## B0035.13 – Fungal lipase-type domain-containing protein, Caenorhabditis elegans

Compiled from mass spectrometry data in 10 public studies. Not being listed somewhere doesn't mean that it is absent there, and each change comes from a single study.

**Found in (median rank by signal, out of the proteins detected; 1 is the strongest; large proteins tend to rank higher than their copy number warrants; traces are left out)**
• young adult [rank 1500 of 4900 (1 study)]
• intestine [rank 1300 of 2100 (1 study)]
• larva [rank 1700 of 3300 (1 study)]
• whole body [rank 2700 of 5100 (3 studies, 2500 to 2900)]
• L4 larva [rank 3500 of 6000 (1 study)]
• whole animal [rank 3700 of 5500 (2 studies, 3500 to 3900)]

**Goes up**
• whole daf-2(e1370) mutant Caenorhabditis elegans larvae; L3 larvae (exiting dauer) vs dauer larvae: quantified only in L3 larva (n=3)
• whole adult C. elegans worms; day 5 vs day 1 of adulthood, wild type: 2.3-fold (n=4)
• whole adult C. elegans worms; day 15 vs day 1 of adulthood, wild type: 2.2-fold (n=4)

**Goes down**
• whole adult C. elegans worms; daf-2(e1370) vs wild type, both at day 15 of adulthood: quantified only in WT day 15 (n=4)
• young adult Caenorhabditis elegans worms; vhl-1(ok161) mutant vs wild type: 4.4-fold (n=3)

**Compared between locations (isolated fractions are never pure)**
• Caenorhabditis elegans; gonad vs intestine, single-worm tissue: quantified only in intestine, 1 worm (n=6)